**Cytochrome c-type protein (napC), Pseudomonas aeruginosa**

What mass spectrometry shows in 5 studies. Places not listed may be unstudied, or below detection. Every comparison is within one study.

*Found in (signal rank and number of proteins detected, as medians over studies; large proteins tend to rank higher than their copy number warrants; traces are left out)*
  cultured cells | no. 1700 of 4300 (2 studies, 1600 to 1800)

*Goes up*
  10 µM D3 vs DMSO, in Pseudomonas aeruginosa PAO1 cells: 1.5× (n=4)

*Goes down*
  oxaborole-resistant mutant 10 vs wild type, in Pseudomonas aeruginosa cultured in LB medium to early stationary phase: 2.1× (n=4)
  nutrient-replete growth vs 48 h nitrogen starvation, in Pseudomonas aeruginosa UCBPP-PA14 cells in MOPS minimal medium: 16× (n=4)

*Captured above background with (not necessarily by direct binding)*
  heme probe IW02 vs DMSO, in probe-labelled, biotin-enriched proteins from Pseudomonas aeruginosa PAO1 cells: 5.5× (n=4)